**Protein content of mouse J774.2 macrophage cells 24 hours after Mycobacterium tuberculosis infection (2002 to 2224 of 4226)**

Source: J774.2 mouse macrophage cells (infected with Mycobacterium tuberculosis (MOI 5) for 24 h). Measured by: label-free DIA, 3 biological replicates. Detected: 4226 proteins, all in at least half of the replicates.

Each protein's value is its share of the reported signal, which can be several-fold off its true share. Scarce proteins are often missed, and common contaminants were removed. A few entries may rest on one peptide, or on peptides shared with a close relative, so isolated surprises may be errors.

| symbol | accession | description | amount (ppm) |
| --- | --- | --- | --- |
| Hgs | Q99LI8 | Hepatocyte growth factor-regulated tyrosine kinase substrate | 59 |
| Scfd1 | Q8BRF7 | Sec1 family domain-containing protein 1 | 59 |
| Cul3 | Q9JLV5 | Cullin-3 | 59 |
| Olfml3 | Q8BK62 | Olfactomedin-like protein 3 | 59 |
| Rwdd1 | Q9CQK7 | RWD domain-containing protein 1 | 59 |
| Cox6a1 | P43024 | Cytochrome c oxidase subunit 6A1, mitochondrial | 59 |
| Atl3 | Q91YH5 | Atlastin-3 | 59 |
| Rbm47 | Q91WT8 | RNA-binding protein 47 | 59 |
| Gcat | O88986 | 2-amino-3-ketobutyrate coenzyme A ligase, mitochondrial | 59 |
| Abcc1 | O35379 | Multidrug resistance-associated protein 1 | 58 |
| Man2b1 | O09159 | Lysosomal alpha-mannosidase | 58 |
| Slmap | Q3URD3 | Sarcolemmal membrane-associated protein | 58 |
| Dap3 | Q9ER88 | Small ribosomal subunit protein mS29 | 58 |
| Cdk18 | Q04899 | Cyclin-dependent kinase 18 | 58 |
| Dhrs9 | Q58NB6 | Dehydrogenase/reductase SDR family member 9 | 58 |
| Nudcd1 | Q6PIP5 | NudC domain-containing protein 1 | 58 |
| Nufip2 | Q5F2E7 | FMR1-interacting protein NUFIP2 | 58 |
| Sp100 | O35892 | Nuclear autoantigen Sp-100 | 58 |
| Ythdf2 | Q91YT7 | YTH domain-containing family protein 2 | 58 |
| Ccdc88b | Q4QRL3 | Coiled-coil domain-containing protein 88B | 58 |
| Ykt6 | Q9CQW1 | Synaptobrevin homolog YKT6 | 58 |
| Pelp1 | Q9DBD5 | Proline-, glutamic acid- and leucine-rich protein 1 | 58 |
| Abcd1 | P48410 | ATP-binding cassette sub-family D member 1 | 58 |
| Prmt6 | Q6NZB1 | Protein arginine N-methyltransferase 6 | 58 |
| Thyn1 | Q91YJ3 | Thymocyte nuclear protein 1 | 58 |
| Ppp4r2 | Q0VGB7 | Serine/threonine-protein phosphatase 4 regulatory subunit 2 | 58 |
| Rps6ka3 | P18654 | Ribosomal protein S6 kinase alpha-3 | 58 |
| Tubb3 | Q9ERD7 | Tubulin beta-3 chain | 58 |
| Hsbp1 | Q9CQZ1 | Heat shock factor-binding protein 1 | 58 |
| Chtop | Q9CY57 | Chromatin target of PRMT1 protein | 58 |
| Hmox1 | P14901 | Heme oxygenase 1 | 58 |
| Slk | O54988 | STE20-like serine/threonine-protein kinase | 57 |
| Lgmn | O89017 | Legumain | 57 |
| Prpf3 | Q922U1 | U4/U6 small nuclear ribonucleoprotein Prp3 | 57 |
| Tor3a | Q9ER38 | Torsin-3A | 57 |
| Babam1 | Q3UI43 | BRISC and BRCA1-A complex member 1 | 57 |
| Vps36 | Q91XD6 | Vacuolar protein-sorting-associated protein 36 | 57 |
| Abraxas2 | Q3TCJ1 | BRISC complex subunit Abraxas 2 | 57 |
| Cnpy3 | Q9DAU1 | Protein canopy homolog 3 | 57 |
| Ube2e1 | P52482 | Ubiquitin-conjugating enzyme E2 E1 | 57 |
| Tomm5 | B1AXP6 | Mitochondrial import receptor subunit TOM5 homolog | 57 |
| Sec62 | Q8BU14 | Translocation protein SEC62 | 57 |
| Mtch1 | Q791T5 | Mitochondrial carrier homolog 1 | 57 |
| Emg1 | O35130 | Ribosomal RNA small subunit methyltransferase NEP1 | 57 |
| Ppp4r3a | Q6P2K6 | Serine/threonine-protein phosphatase 4 regulatory subunit 3A | 57 |
| Ilkap | Q8R0F6 | Integrin-linked kinase-associated serine/threonine phosphatase 2C | 57 |
| Dap | Q91XC8 | Death-associated protein 1 | 57 |
| Poldip2 | Q91VA6 | Polymerase delta-interacting protein 2 | 57 |
| Cul5 | Q9D5V5 | Cullin-5 | 56 |
| Tomm6 | Q9CQN3 | Mitochondrial import receptor subunit TOM6 homolog | 56 |
| Nubp2 | Q9R061 | Cytosolic Fe-S cluster assembly factor NUBP2 | 56 |
| Parp14 | Q2EMV9 | Protein mono-ADP-ribosyltransferase PARP14 | 56 |
| Abr | Q5SSL4 | Active breakpoint cluster region-related protein | 56 |
| Tm9sf4 | Q8BH24 | Transmembrane 9 superfamily member 4 | 56 |
| Cast | P51125 | Calpastatin | 56 |
| Thoc2 | B1AZI6 | THO complex subunit 2 | 56 |
| Cnot1 | Q6ZQ08 | CCR4-NOT transcription complex subunit 1 | 56 |
| Ldlr | P35951 | Low-density lipoprotein receptor | 56 |
| Fam3c | Q91VU0 | Protein FAM3C | 56 |
| Ist1 | Q9CX00 | IST1 homolog | 56 |
| Acot9 | Q9R0X4 | Acyl-coenzyme A thioesterase 9, mitochondrial | 56 |
| Wdr74 | Q8VCG3 | WD repeat-containing protein 74 | 56 |
| Akr1e2 | Q9DCT1 | 1,5-anhydro-D-fructose reductase | 56 |
| Syk | P48025 | Tyrosine-protein kinase SYK | 56 |
| Atp7a | Q64430 | Copper-transporting ATPase 1 | 56 |
| Hirip3 | Q8BLH7 | HIRA-interacting protein 3 | 56 |
| Parvg | Q9ERD8 | Gamma-parvin | 55 |
| Dbt | P53395 | Lipoamide acyltransferase component of branched-chain alpha-keto acid dehydrogenase complex, mitochondrial | 55 |
| Srsf9 | Q9D0B0 | Serine/arginine-rich splicing factor 9 | 55 |
| Aim2 | Q91VJ1 | Interferon-inducible protein AIM2 | 55 |
| Ptpra | P18052 | Receptor-type tyrosine-protein phosphatase alpha | 55 |
| Pdcd10 | Q8VE70 | Programmed cell death protein 10 | 55 |
| Mrps21 | P58059 | Small ribosomal subunit protein bS21m | 55 |
| Bckdhb | Q6P3A8 | 2-oxoisovalerate dehydrogenase subunit beta, mitochondrial | 55 |
| Shc1 | P98083 | SHC-transforming protein 1 | 55 |
| Ikbkg | O88522 | NF-kappa-B essential modulator | 55 |
| Afg3l2 | Q8JZQ2 | Mitochondrial inner membrane m-AAA protease component AFG3L2 | 55 |
| Ppp1r11 | Q8K1L5 | E3 ubiquitin-protein ligase PPP1R11 | 55 |
| Ppp6r3 | Q922D4 | Serine/threonine-protein phosphatase 6 regulatory subunit 3 | 55 |
| Rer1 | Q9CQU3 | Protein RER1 | 55 |
| Uba5 | Q8VE47 | Ubiquitin-like modifier-activating enzyme 5 | 55 |
| D8Ertd738e | Q8R1F0 | Leydig cell tumor 10 kDa protein homolog | 55 |
| Ap3m1 | Q9JKC8 | AP-3 complex subunit mu-1 | 55 |
| Mrps18a | Q99N85 | Large ribosomal subunit protein mL66 | 55 |
| Carm1 | Q9WVG6 | Histone-arginine methyltransferase CARM1 | 55 |
| Adam8 | Q05910 | Disintegrin and metalloproteinase domain-containing protein 8 | 55 |
| Ssr3 | Q9DCF9 | Translocon-associated protein subunit gamma | 55 |
| Rock2 | P70336 | Rho-associated protein kinase 2 | 55 |
| Pola2 | P33611 | DNA polymerase alpha subunit B | 55 |
| Dnpep | Q9Z2W0 | Aspartyl aminopeptidase | 54 |
| Tpp1 | O89023 | Tripeptidyl-peptidase 1 | 54 |
| Gpx4 | O70325 | Phospholipid hydroperoxide glutathione peroxidase GPX4 | 54 |
| Vamp4 | O70480 | Vesicle-associated membrane protein 4 | 54 |
| Dip2b | Q3UH60 | Disco-interacting protein 2 homolog B | 54 |
| Pnn | O35691 | Pinin | 54 |
| Fah | P35505 | Fumarylacetoacetase | 54 |
| Hmbs | P22907 | Porphobilinogen deaminase | 54 |
| Pdxdc1 | Q99K01 | Pyridoxal-dependent decarboxylase domain-containing protein 1 | 54 |
| Ctbp1 | O88712 | C-terminal-binding protein 1 | 54 |
| Armc8 | Q9DBR3 | Armadillo repeat-containing protein 8 | 54 |
| Prkx | Q922R0 | cAMP-dependent protein kinase catalytic subunit PRKX | 54 |
| Uba6 | Q8C7R4 | Ubiquitin-like modifier-activating enzyme 6 | 54 |
| Ube3a | O08759 | Ubiquitin-protein ligase E3A | 54 |
| Pigs | Q6PD26 | GPI-anchor transamidase component PIGS | 54 |
| Tra2a | Q6PFR5 | Transformer-2 protein homolog alpha | 54 |
| Bag6 | Q9Z1R2 | Large proline-rich protein BAG6 | 54 |
| Rbm28 | Q8CGC6 | RNA-binding protein 28 | 54 |
| Gabarapl2 | P60521 | Gamma-aminobutyric acid receptor-associated protein-like 2 | 54 |
| Agpat5 | Q9D1E8 | 1-acyl-sn-glycerol-3-phosphate acyltransferase epsilon | 54 |
| Mvb12a | Q78HU3 | Multivesicular body subunit 12A | 54 |
| Fkbp5 | Q64378 | Peptidyl-prolyl cis-trans isomerase FKBP5 | 54 |
| Samm50 | Q8BGH2 | Sorting and assembly machinery component 50 homolog | 54 |
| Ndufa6 | Q9CQZ5 | NADH dehydrogenase [ubiquinone] 1 alpha subcomplex subunit 6 | 53 |
| Nagk | Q9QZ08 | N-acetyl-D-glucosamine kinase | 53 |
| Snrnp40 | Q6PE01 | U5 small nuclear ribonucleoprotein 40 kDa protein | 53 |
| Apeh | Q8R146 | Acylamino-acid-releasing enzyme | 53 |
| Fnta | Q61239 | Protein farnesyltransferase/geranylgeranyltransferase type-1 subunit alpha | 53 |
| Pip4k2a | O70172 | Phosphatidylinositol 5-phosphate 4-kinase type-2 alpha | 53 |
| Osbp | Q3B7Z2 | Oxysterol-binding protein 1 | 53 |
| Dimt1 | Q9D0D4 | Dimethyladenosine transferase | 53 |
| Ttc27 | Q8CD92 | Tetratricopeptide repeat protein 27 | 53 |
| Gns | Q8BFR4 | N-acetylglucosamine-6-sulfatase | 53 |
| Cstf3 | Q99LI7 | Cleavage stimulation factor subunit 3 | 53 |
| Nfs1 | Q9Z1J3 | Cysteine desulfurase | 53 |
| Sting1 | Q3TBT3 | Stimulator of interferon genes protein | 53 |
| Lamtor3 | O88653 | Ragulator complex protein LAMTOR3 | 53 |
| Wdr5 | P61965 | WD repeat-containing protein 5 | 53 |
| Pde12 | Q3TIU4 | 2',5'-phosphodiesterase 12 | 53 |
| Rhot1 | Q8BG51 | Mitochondrial Rho GTPase 1 | 53 |
| Tdrkh | Q80VL1 | Tudor and KH domain-containing protein | 53 |
| Usp15 | Q8R5H1 | Ubiquitin carboxyl-terminal hydrolase 15 | 53 |
| Rab11fip1 | Q9D620 | Rab11 family-interacting protein 1 | 53 |
| Atxn7l3b | Q3UD01 | Ataxin-7-like protein 3B | 53 |
| Glyr1 | Q922P9 | Cytokine-like nuclear factor N-PAC | 53 |
| Rab1b | Q9D1G1 | Ras-related protein Rab-1B | 53 |
| Txlna | Q6PAM1 | Alpha-taxilin | 53 |
| Supt5h | O55201 | Transcription elongation factor SPT5 | 53 |
| Adrm1 | Q9JKV1 | Proteasomal ubiquitin receptor ADRM1 | 53 |
| Comt | O88587 | Catechol O-methyltransferase | 53 |
| Smyd3 | Q9CWR2 | Histone-lysine N-methyltransferase SMYD3 | 52 |
| Wdr46 | Q9Z0H1 | WD repeat-containing protein 46 | 52 |
| Ubr2 | Q6WKZ8 | E3 ubiquitin-protein ligase UBR2 | 52 |
| Ndufa2 | Q9CQ75 | NADH dehydrogenase [ubiquinone] 1 alpha subcomplex subunit 2 | 52 |
| Ddx24 | Q9ESV0 | ATP-dependent RNA helicase DDX24 | 52 |
| Prkacb | P68181 | cAMP-dependent protein kinase catalytic subunit beta | 52 |
| Tns3 | Q5SSZ5 | Tensin-3 | 52 |
| Pcyox1 | Q9CQF9 | Prenylcysteine oxidase 1 | 52 |
| Znfx1 | Q8R151 | NFX1-type zinc finger-containing protein 1 | 52 |
| Fads1 | Q920L1 | Acyl-CoA (8-3)-desaturase | 52 |
| Rpl7l1 | Q9D8M4 | Large ribosomal subunit protein uL30-like 1 | 52 |
| Ifi211 | P0DOV1 | Interferon-activable protein 211 | 52 |
| Exosc10 | P56960 | Exosome complex component 10 | 52 |
| Vps50 | Q8CI71 | Syndetin | 52 |
| Rfc5 | Q9D0F6 | Replication factor C subunit 5 | 52 |
| Ube2a | Q9Z255 | Ubiquitin-conjugating enzyme E2 A | 52 |
| Ca13 | Q9D6N1 | Carbonic anhydrase 13 | 52 |
| Gpsm3 | Q3U1Z5 | G-protein-signaling modulator 3 | 51 |
| Nxt1 | Q9QZV9 | NTF2-related export protein 1 | 51 |
| Wdr82 | Q8BFQ4 | WD repeat-containing protein 82 | 51 |
| Gabpa | Q00422 | GA-binding protein alpha chain | 51 |
| Brcc3 | P46737 | Lys-63-specific deubiquitinase BRCC36 | 51 |
| Lin7c | O88952 | Protein lin-7 homolog C | 51 |
| Cbr1 | P48758 | Carbonyl reductase [NADPH] 1 | 51 |
| Ubqln4 | Q99NB8 | Ubiquilin-4 | 51 |
| Gnas | P63094 | Guanine nucleotide-binding protein G(s) subunit alpha isoforms short | 51 |
| Thumpd3 | P97770 | tRNA (guanine(6)-N(2))-methyltransferase THUMP3 | 51 |
| Prpf38b | Q80SY5 | Pre-mRNA-splicing factor 38B | 51 |
| Sacm1l | Q9EP69 | Phosphatidylinositol-3-phosphatase SAC1 | 51 |
| Pip5k1a | P70182 | Phosphatidylinositol 4-phosphate 5-kinase type-1 alpha | 51 |
| Dync1li2 | Q6PDL0 | Cytoplasmic dynein 1 light intermediate chain 2 | 51 |
| Stk3 | Q9JI10 | Serine/threonine-protein kinase 3 | 51 |
| Stambpl1 | Q76N33 | AMSH-like protease | 51 |
| Usp9x | P70398 | Ubiquitin carboxyl-terminal hydrolase 9X | 51 |
| Mak16 | Q8BGS0 | Protein MAK16 homolog | 51 |
| Itga4 | Q00651 | Integrin alpha-4 | 51 |
| Smndc1 | Q8BGT7 | Survival of motor neuron-related-splicing factor 30 | 51 |
| Prim2 | P33610 | DNA primase large subunit | 51 |
| Pus7 | Q91VU7 | Pseudouridylate synthase 7 homolog | 51 |
| Arl2 | Q9D0J4 | ADP-ribosylation factor-like protein 2 | 51 |
| Nnt | Q61941 | NAD(P) transhydrogenase, mitochondrial | 51 |
| Pold1 | P52431 | DNA polymerase delta catalytic subunit | 51 |
| Bacc1 | Q9DCT6 | BPTF-associated chromatin complex component 1 | 51 |
| Myo1g | Q5SUA5 | Unconventional myosin-Ig | 50 |
| Cul4b | A2A432 | Cullin-4B | 50 |
| Septin8 | Q8CHH9 | Septin-8 | 50 |
| Mafg | O54790 | Transcription factor MafG | 50 |
| Ppp3r1 | Q63810 | Calcineurin subunit B type 1 | 50 |
| Tigar | Q8BZA9 | Fructose-2,6-bisphosphatase TIGAR | 50 |
| Nucks1 | Q80XU3 | Nuclear ubiquitous casein and cyclin-dependent kinase substrate 1 | 50 |
| Rnf114 | Q9ET26 | E3 ubiquitin-protein ligase RNF114 | 50 |
| Gga1 | Q8R0H9 | ADP-ribosylation factor-binding protein GGA1 | 50 |
| Kctd12 | Q6WVG3 | BTB/POZ domain-containing protein KCTD12 | 50 |
| Srgap2 | Q91Z67 | SLIT-ROBO Rho GTPase-activating protein 2 | 50 |
| Iap | P03975 | IgE-binding protein | 50 |
| Wdr18 | Q4VBE8 | WD repeat-containing protein 18 | 50 |
| Ampd3 | O08739 | AMP deaminase 3 | 50 |
| Nucb2 | P81117 | Nucleobindin-2 | 50 |
| Sec63 | Q8VHE0 | Translocation protein SEC63 homolog | 50 |
| Rbm27 | Q5SFM8 | RNA-binding protein 27 | 50 |
| Strip1 | Q8C079 | Striatin-interacting protein 1 | 50 |
| Cpsf3 | Q9QXK7 | Cleavage and polyadenylation specificity factor subunit 3 | 50 |
| Ciao2a | Q9DCL2 | Cytosolic iron-sulfur assembly component 2A | 50 |
| Stat2 | Q9WVL2 | Signal transducer and activator of transcription 2 | 50 |
| Prkag1 | O54950 | 5'-AMP-activated protein kinase subunit gamma-1 | 50 |
| Cttnbp2nl | Q99LJ0 | CTTNBP2 N-terminal-like protein | 49 |
| Znf622 | Q91VY9 | Cytoplasmic 60S subunit biogenesis factor ZNF622 | 49 |
| Gpd1l | Q3ULJ0 | Glycerol-3-phosphate dehydrogenase 1-like protein | 49 |
| Rbx1 | P62878 | E3 ubiquitin-protein ligase RBX1 | 49 |
| Mmgt1 | Q8K273 | ER membrane protein complex subunit 5 | 49 |
| Ubxn4 | Q8VCH8 | UBX domain-containing protein 4 | 49 |
| Exosc8 | Q9D753 | Exosome complex component RRP43 | 49 |
| Gadd45gip1 | Q9CR59 | Large ribosomal subunit protein mL64 | 49 |
| Tmx4 | Q8C0L0 | Thioredoxin-related transmembrane protein 4 | 49 |
| Sf3b5 | Q923D4 | Splicing factor 3B subunit 5 | 49 |
| Utp18 | Q5SSI6 | U3 small nucleolar RNA-associated protein 18 homolog | 49 |
| Efl1 | Q8C0D5 | Elongation factor-like GTPase 1 | 49 |
| Cpne3 | Q8BT60 | Copine-3 | 49 |
| Mrpl39 | Q9JKF7 | Large ribosomal subunit protein mL39 | 49 |
| Abcc3 | B2RX12 | ATP-binding cassette sub-family C member 3 | 49 |
| Arsb | P50429 | Arylsulfatase B | 49 |
| Cdipt | Q8VDP6 | CDP-diacylglycerol--inositol 3-phosphatidyltransferase | 48 |
| Anpep | P97449 | Aminopeptidase N | 48 |
| Supt6h | Q62383 | Transcription elongation factor SPT6 | 48 |